== Sulfite reductase [ferredoxin], chloroplastic (LOC100790764) in Glycine max [I1LP98] ==

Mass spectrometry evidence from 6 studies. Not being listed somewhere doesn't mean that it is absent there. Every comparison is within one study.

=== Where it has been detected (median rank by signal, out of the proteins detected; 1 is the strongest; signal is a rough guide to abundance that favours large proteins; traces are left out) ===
miso (microbial community with Glycine max) — no. 610 of 1200 (1 study)
leaf — no. 1700 of 4500 (2 studies, 370 to 3000)
radicle — no. 1800 of 3100 (1 study)
alternative protein food — no. 2200 of 4300 (1 study)
seed — no. 2200 of 3500 (1 study)